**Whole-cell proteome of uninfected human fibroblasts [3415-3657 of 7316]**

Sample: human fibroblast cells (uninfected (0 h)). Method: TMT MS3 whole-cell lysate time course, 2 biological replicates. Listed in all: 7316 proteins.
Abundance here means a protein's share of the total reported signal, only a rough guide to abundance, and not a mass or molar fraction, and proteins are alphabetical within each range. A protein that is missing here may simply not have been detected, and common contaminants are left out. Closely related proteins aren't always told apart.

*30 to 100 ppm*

| Gene | Accession | Protein name |
| --- | --- | --- |
| AAAS | Q9NRG9 | Aladin |
| ABLIM3 | O94929 | Actin-binding LIM protein 3 |
| ACYP1 | P07311 | Acylphosphatase-1 |
| ADAM12 | O43184 | Disintegrin and metalloproteinase domain-containing protein 12 |
| AFG2B | Q9BVQ7 | ATPase family gene 2 protein homolog B |
| AKAP17A | Q02040 | A-kinase anchor protein 17A |
| AKR1C2 | P52895 | Aldo-keto reductase family 1 member C2 |
| ALDH3A2 | P51648 | Aldehyde dehydrogenase family 3 member A2 |
| ALG1 | Q9BT22 | Chitobiosyldiphosphodolichol beta-mannosyltransferase |
| ALG5 | Q9Y673 | Dolichyl-phosphate beta-glucosyltransferase |
| ALG9 | Q9H6U8 | Alpha-1,2-mannosyltransferase ALG9 |
| ANKZF1 | Q9H8Y5 | tRNA endonuclease ANKZF1 |
| AP2S1 | P53680 | AP-2 complex subunit sigma |
| ARL1 | P40616 | ADP-ribosylation factor-like protein 1 |
| ARMC9 | Q7Z3E5 | LisH domain-containing protein ARMC9 |
| ATG16L1 | Q676U5 | Autophagy-related protein 16-1 |
| ATP5ME | P56385 | ATP synthase F(0) complex subunit e, mitochondrial |
| ATP5PF | P18859 | ATP synthase peripheral stalk subunit F6, mitochondrial |
| AUP1 | Q9Y679 | Lipid droplet-regulating VLDL assembly factor AUP1 |
| B2M | P61769 | Beta-2-microglobulin |
| BBX | Q8WY36 | HMG box transcription factor BBX |
| BCKDHA | P12694 | 2-oxoisovalerate dehydrogenase subunit alpha, mitochondrial |
| BMPR2 | Q13873 | Bone morphogenetic protein receptor type-2 |
| BORCS5 | Q969J3 | BLOC-1-related complex subunit 5 |
| BTF3L4 | Q96K17 | Transcription factor BTF3 homolog 4 |
| C12orf57 | Q99622 | Protein C10 |
| CASC3 | O15234 | Protein CASC3 |
| CBL | P22681 | E3 ubiquitin-protein ligase CBL |
| CCDC25 | Q86WR0 | Coiled-coil domain-containing protein 25 |
| CCDC86 | Q9H6F5 | Coiled-coil domain-containing protein 86 |
| CCDC91 | Q7Z6B0 | Coiled-coil domain-containing protein 91 |
| CCDC9B | Q6ZUT6 | Coiled-coil domain-containing protein 9B |
| CD276 | Q5ZPR3 | CD276 antigen |
| CD55 | P08174 | Complement decay-accelerating factor |
| CD59 | P13987 | CD59 glycoprotein |
| CD81 | P60033 | CD81 antigen |
| CDC42EP1 | Q00587 | Cdc42 effector protein 1 |
| CDK19 | Q9BWU1 | Cyclin-dependent kinase 19 |
| CENPE | Q02224 | Centromere-associated protein E |
| CEP41 | Q9BYV8 | Centrosomal protein of 41 kDa |
| CEP44 | Q9C0F1 | Centrosomal protein of 44 kDa |
| CERCAM | Q5T4B2 | Inactive glycosyltransferase 25 family member 3 |
| CFDP1 | Q9UEE9 | Craniofacial development protein 1 |
| CHEK1 | O14757 | Serine/threonine-protein kinase Chk1 |
| CHML | P26374 | Rab proteins geranylgeranyltransferase component A 2 |
| CHMP3 | Q9Y3E7 | Charged multivesicular body protein 3 |
| CIAO1 | O76071 | Probable cytosolic iron-sulfur protein assembly protein CIAO1 |
| CIRBP | Q14011 | Cold-inducible RNA-binding protein |
| CLPB | Q9H078 | Mitochondrial disaggregase |
| CLPTM1L | Q96KA5 | Lipid scramblase CLPTM1L |
| CMAS | Q8NFW8 | N-acylneuraminate cytidylyltransferase |
| CNOT4 | O95628 | CCR4-NOT transcription complex subunit 4 |
| COMMD4 | Q9H0A8 | COMM domain-containing protein 4 |
| COPS8 | Q99627 | COP9 signalosome complex subunit 8 |
| CPSF2 | Q9P2I0 | Cleavage and polyadenylation specificity factor subunit 2 |
| CRELD2 | Q6UXH1 | Protein disulfide isomerase CRELD2 |
| CSTF2 | P33240 | Cleavage stimulation factor subunit 2 |
| CTSC | P53634 | Dipeptidyl peptidase 1 |
| CXXC1 | Q9P0U4 | CXXC-type zinc finger protein 1 |
| CYB5A | P00167 | Cytochrome b5 |
| DBT | P11182 | Lipoamide acyltransferase component of branched-chain alpha-keto acid dehydrogenase complex, mitochondrial |
| DCTN5 | Q9BTE1 | Dynactin subunit 5 |
| DCUN1D1 | Q96GG9 | DCN1-like protein 1 |
| DDRGK1 | Q96HY6 | DDRGK domain-containing protein 1 |
| DHFR | P00374 | Dihydrofolate reductase |
| DHTKD1 | Q96HY7 | 2-oxoadipate dehydrogenase complex component E1 |
| DIABLO | Q9NR28 | Diablo IAP-binding mitochondrial protein |
| DNAAF10 | Q96MX6 | Dynein axonemal assembly factor 10 |
| DNAJC21 | Q5F1R6 | DnaJ homolog subfamily C member 21 |
| DPP8 | Q6V1X1 | Dipeptidyl peptidase 8 |
| EED | O75530 | Polycomb protein EED |
| EGLN1 | Q9GZT9 | Egl nine homolog 1 |
| EIF4E2 | O60573 | Eukaryotic translation initiation factor 4E type 2 |
| EIPR1 | Q53HC9 | EARP and GARP complex-interacting protein 1 |
| EMC4 | Q5J8M3 | ER membrane protein complex subunit 4 |
| EMC7 | Q9NPA0 | Endoplasmic reticulum membrane protein complex subunit 7 |
| ERCC6 | Q03468 | DNA excision repair protein ERCC-6 |
| FAHD2A | Q96GK7 | Oxaloacetate tautomerase FAHD2A, mitochondrial |
| FAM118B | Q9BPY3 | Protein FAM118B |
| FARP2 | O94887 | FERM, ARHGEF and pleckstrin domain-containing protein 2 |
| FBXO22 | Q8NEZ5 | F-box only protein 22 |
| FKBP1A | P62942 | Peptidyl-prolyl cis-trans isomerase FKBP1A |
| FMNL2 | Q96PY5 | Formin-like protein 2 |
| GALNT6 | Q8NCL4 | Polypeptide N-acetylgalactosaminyltransferase 6 |
| GAMT | Q14353 | Guanidinoacetate N-methyltransferase |
| GCDH | Q92947 | Glutaryl-CoA dehydrogenase, mitochondrial |
| GLI2 | P10070 | Zinc finger protein GLI2 |
| GLMN | Q92990 | Glomulin |
| GLT8D2 | Q9H1C3 | Glycosyltransferase 8 domain-containing protein 2 |
| GNG12 | Q9UBI6 | Guanine nucleotide-binding protein G(I)/G(S)/G(O) subunit gamma-12 |
| GPCPD1 | Q9NPB8 | Glycerophosphocholine phosphodiesterase GPCPD1 |
| GPRASP2 | Q96D09 | G-protein coupled receptor-associated sorting protein 2 |
| GRK2 | P25098 | Beta-adrenergic receptor kinase 1 |
| GSTM1 | P09488 | Glutathione S-transferase Mu 1 |
| GTF2F2 | P13984 | General transcription factor IIF subunit 2 |
| GTPBP10 | A4D1E9 | GTP-binding protein 10 |
| H1-2 | P16403 | Histone H1.2 |
| HDHD2 | Q9H0R4 | Haloacid dehalogenase-like hydrolase domain-containing protein 2 |
| HELZ | P42694 | Probable helicase with zinc finger domain |
| HIVEP2 | P31629 | Transcription factor HIVEP2 |
| HNMT | P50135 | Histamine N-methyltransferase |
| HPCAL1 | P37235 | Hippocalcin-like protein 1 |
| HPF1 | Q9NWY4 | Histone PARylation factor 1 |
| HPS3 | Q969F9 | BLOC-2 complex member HPS3 |
| ICAM5 | Q9UMF0 | Intercellular adhesion molecule 5 |
| INPP5A | Q14642 | Inositol polyphosphate-5-phosphatase A |
| ISCA1 | Q9BUE6 | Iron-sulfur cluster assembly 1 homolog, mitochondrial |
| ITGA6 | P23229 | Integrin alpha-6 |
| ITGB5 | P18084 | Integrin beta-5 |
| ITGBL1 | O95965 | Integrin beta-like protein 1 |
| KCNN2 | Q9H2S1 | Small conductance calcium-activated potassium channel protein 2 |
| KCTD9 | Q7L273 | BTB/POZ domain-containing protein KCTD9 |
| KIF14 | Q15058 | Kinesin-like protein KIF14 |
| KIF22 | Q14807 | Kinesin-like protein KIF22 |
| KIF3B | O15066 | Kinesin-like protein KIF3B |
| KLHL22 | Q53GT1 | Kelch-like protein 22 |
| LAMTOR2 | Q9Y2Q5 | Ragulator complex protein LAMTOR2 |
| LARS2 | Q15031 | Leucine--tRNA ligase, mitochondrial |
| LCLAT1 | Q6UWP7 | Lysocardiolipin acyltransferase 1 |
| LIN7C | Q9NUP9 | Protein lin-7 homolog C |
| LSM7 | Q9UK45 | U6 snRNA-associated Sm-like protein LSm7 |
| M6PR | P20645 | Cation-dependent mannose-6-phosphate receptor |
| MAB21L1 | Q13394 | Putative nucleotidyltransferase MAB21L1 |
| MAGT1 | Q9H0U3 | Dolichyl-diphosphooligosaccharide--protein glycosyltransferase subunit MAGT1 |
| MARCKSL1 | P49006 | MARCKS-related protein |
| MED23 | Q9ULK4 | Mediator of RNA polymerase II transcription subunit 23 |
| MED29 | Q9NX70 | Mediator of RNA polymerase II transcription subunit 29 |
| MEF2D | Q14814 | Myocyte-specific enhancer factor 2D |
| MEGF6 | O75095 | Multiple epidermal growth factor-like domains protein 6 |
| METTL16 | Q86W50 | RNA N(6)-adenosine-methyltransferase METTL16 |
| MIB1 | Q86YT6 | E3 ubiquitin-protein ligase MIB1 |
| MIER1 | Q8N108 | Mesoderm induction early response protein 1 |
| MKLN1 | Q9UL63 | Muskelin |
| MOB1B | Q7L9L4 | MOB kinase activator 1B |
| MRPL21 | Q7Z2W9 | Large ribosomal subunit protein bL21m |
| MRPL37 | Q9BZE1 | Large ribosomal subunit protein mL37 |
| MRPS27 | Q92552 | Small ribosomal subunit protein mS27 |
| MTMR9 | Q96QG7 | Myotubularin-related protein 9 |
| NCAPD3 | P42695 | Condensin-2 complex subunit D3 |
| NCOA3 | Q9Y6Q9 | Nuclear receptor coactivator 3 |
| NDUFAF2 | Q8N183 | NADH dehydrogenase [ubiquinone] 1 alpha subcomplex assembly factor 2 |
| NDUFB11 | Q9NX14 | NADH dehydrogenase [ubiquinone] 1 beta subcomplex subunit 11, mitochondrial |
| NID1 | P14543 | Nidogen-1 |
| NOL10 | Q9BSC4 | Nucleolar protein 10 |
| NUP42 | O15504 | Nucleoporin NUP42 |
| OCIAD1 | Q9NX40 | OCIA domain-containing protein 1 |
| OGFR | Q9NZT2 | Opioid growth factor receptor |
| PAFAH1B3 | Q15102 | Platelet-activating factor acetylhydrolase IB subunit alpha1 |
| PAK1 | Q13153 | Serine/threonine-protein kinase PAK 1 |
| PCDH18 | Q9HCL0 | Protocadherin-18 |
| PCF11 | O94913 | Pre-mRNA cleavage complex 2 protein Pcf11 |
| PDHX | O00330 | Pyruvate dehydrogenase protein X component, mitochondrial |
| PDXP | Q96GD0 | Chronophin |
| PDZRN3 | Q9UPQ7 | E3 ubiquitin-protein ligase PDZRN3 |
| PEAR1 | Q5VY43 | Platelet endothelial aggregation receptor 1 |
| PGM2L1 | Q6PCE3 | Glucose 1,6-bisphosphate synthase |
| PHACTR2 | O75167 | Phosphatase and actin regulator 2 |
| PIN1 | Q13526 | Peptidyl-prolyl cis-trans isomerase NIMA-interacting 1 |
| PITPNM1 | O00562 | Membrane-associated phosphatidylinositol transfer protein 1 |
| PKN1 | Q16512 | Serine/threonine-protein kinase N1 |
| PLCD1 | P51178 | 1-phosphatidylinositol 4,5-bisphosphate phosphodiesterase delta-1 |
| POLD2 | P49005 | DNA polymerase delta subunit 2 |
| POLR1C | O15160 | DNA-directed RNA polymerases I and III subunit RPAC1 |
| POLR3B | Q9NW08 | DNA-directed RNA polymerase III subunit RPC2 |
| PPHLN1 | Q8NEY8 | Periphilin-1 |
| PPP1R8 | Q12972 | Nuclear inhibitor of protein phosphatase 1 |
| PRKCI | P41743 | Protein kinase C iota type |
| PSMB8 | P28062 | Proteasome subunit beta type-8 |
| PSPH | P78330 | Phosphoserine phosphatase |
| QRICH1 | Q2TAL8 | Transcriptional regulator QRICH1 |
| RAB21 | Q9UL25 | Ras-related protein Rab-21 |
| RAP2C | Q9Y3L5 | Ras-related protein Rap-2c |
| RAPGEF2 | Q9Y4G8 | Rap guanine nucleotide exchange factor 2 |
| RAVER1 | Q8IY67 | Ribonucleoprotein PTB-binding 1 |
| RBM8A | Q9Y5S9 | RNA-binding protein 8A |
| RFX1 | P22670 | MHC class II regulatory factor RFX1 |
| RGPD5 | Q99666 | RANBP2-like and GRIP domain-containing protein 5/6 |
| RGS10 | O43665 | Regulator of G-protein signaling 10 |
| RHOT1 | Q8IXI2 | Mitochondrial Rho GTPase 1 |
| RIOK2 | Q9BVS4 | Serine/threonine-protein kinase RIO2 |
| RIPK2 | O43353 | Receptor-interacting serine/threonine-protein kinase 2 |
| RMC1 | Q96DM3 | Regulator of MON1-CCZ1 complex |
| RPA3 | P35244 | Replication protein A 14 kDa subunit |
| RPF2 | Q9H7B2 | Ribosome production factor 2 homolog |
| RPLP1 | P05386 | Large ribosomal subunit protein P1 |
| RPP40 | O75818 | Ribonuclease P protein subunit p40 |
| RPS6KC1 | Q96S38 | Ribosomal protein S6 kinase delta-1 |
| RREB1 | Q92766 | Ras-responsive element-binding protein 1 |
| SAMD4A | Q9UPU9 | Protein Smaug homolog 1 |
| SAMD4B | Q5PRF9 | Protein Smaug homolog 2 |
| SCCPDH | Q8NBX0 | Saccharopine dehydrogenase-like oxidoreductase |
| SCFD2 | Q8WU76 | Sec1 family domain-containing protein 2 |
| SDC2 | P34741 | Syndecan-2 |
| SEC62 | Q99442 | Translocation protein SEC62 |
| SETD1A | O15047 | Histone-lysine N-methyltransferase SETD1A |
| SETDB1 | Q15047 | Histone-lysine N-methyltransferase SETDB1 |
| SFSWAP | Q12872 | Splicing factor, suppressor of white-apricot homolog |
| SHTN1 | A0MZ66 | Shootin-1 |
| SLC1A5 | Q15758 | Neutral amino acid transporter B(0) |
| SLC27A4 | Q6P1M0 | Long-chain fatty acid transport protein 4 |
| SLC30A1 | Q9Y6M5 | Proton-coupled zinc antiporter SLC30A1 |
| SLC44A2 | Q8IWA5 | Choline transporter-like protein 2 |
| SLC7A5 | Q01650 | Large neutral amino acids transporter small subunit 1 |
| SLC8A1 | P32418 | Sodium/calcium exchanger 1 |
| SLC9A7 | Q96T83 | Sodium/hydrogen exchanger 7 |
| SMAD2 | Q15796 | Mothers against decapentaplegic homolog 2 |
| SMARCA2 | P51531 | SWI/SNF-related matrix-associated actin-dependent regulator of chromatin subfamily A member 2 |
| SNX7 | Q9UNH6 | Sorting nexin-7 |
| SPCS3 | P61009 | Signal peptidase complex subunit 3 |
| SRPK1 | Q96SB4 | SRSF protein kinase 1 |
| SRSF10 | O75494 | Serine/arginine-rich splicing factor 10 |
| SSBP1 | Q04837 | Single-stranded DNA-binding protein, mitochondrial |
| SSH3 | Q8TE77 | Protein phosphatase Slingshot homolog 3 |
| STIM2 | Q9P246 | Stromal interaction molecule 2 |
| STK38L | Q9Y2H1 | Serine/threonine-protein kinase 38-like |
| STX12 | Q86Y82 | Syntaxin-12 |
| STX18 | Q9P2W9 | Syntaxin-18 |
| SUMF1 | Q8NBK3 | Formylglycine-generating enzyme |
| SUMO1 | P63165 | Small ubiquitin-related modifier 1 |
| SUOX | P51687 | Sulfite oxidase, mitochondrial |
| TANC1 | Q9C0D5 | Protein TANC1 |
| TERF2 | Q15554 | Telomeric repeat-binding factor 2 |
| TGFBRAP1 | Q8WUH2 | Transforming growth factor-beta receptor-associated protein 1 |
| TMA16 | Q96EY4 | Translation machinery-associated protein 16 |
| TMOD2 | Q9NZR1 | Tropomodulin-2 |
| TMSB10 | P63313 | Thymosin beta-10 |
| TOM1 | O60784 | Target of Myb1 membrane trafficking protein |
| TRIM33 | Q9UPN9 | E3 ubiquitin-protein ligase TRIM33 |
| TUBG2 | Q9NRH3 | Tubulin gamma-2 chain |
| TXLNG | Q9NUQ3 | Gamma-taxilin |
| UBE2F | Q969M7 | NEDD8-conjugating enzyme UBE2F |
| UBR3 | Q6ZT12 | E3 ubiquitin-protein ligase UBR3 |
| URGCP | Q8TCY9 | Up-regulator of cell proliferation |
| VPS54 | Q9P1Q0 | Vacuolar protein sorting-associated protein 54 |
| WASL | O00401 | Actin nucleation-promoting factor WASL |
| WDR55 | Q9H6Y2 | WD repeat-containing protein 55 |
| WRN | Q14191 | Bifunctional 3'-5' exonuclease/ATP-dependent helicase WRN |
| XXYLT1 | Q8NBI6 | Xyloside xylosyltransferase 1 |
| ZNF148 | Q9UQR1 | Zinc finger protein 148 |
| ZNF217 | O75362 | Zinc finger protein 217 |
| ZNF318 | Q5VUA4 | Zinc finger protein 318 |
| ZNF622 | Q969S3 | Cytoplasmic 60S subunit biogenesis factor ZNF622 |
| ZWILCH | Q9H900 | Protein zwilch homolog |